Title: Arabidopsis thaliana At1g53460 At1g53460/T3F20_21

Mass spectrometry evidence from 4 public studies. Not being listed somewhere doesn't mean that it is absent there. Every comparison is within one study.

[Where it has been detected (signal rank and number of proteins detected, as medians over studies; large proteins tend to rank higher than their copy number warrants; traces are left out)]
- mature pollen [#2200 of 3700 (1 study)]
- whole plant [#6100 of 10000 (1 study)]

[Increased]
- ciaf1-1 mutant vs wild type Col-0 — leaves of mature rosette of Arabidopsis thaliana — 1.5x (n=2)

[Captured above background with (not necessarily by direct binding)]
- mtIF3-HA pull-down vs wild-type control pull-down — anti-HA pull-downs from mitochondria purified from Arabidopsis thaliana — quantified only in mtIF3-HA (n=2)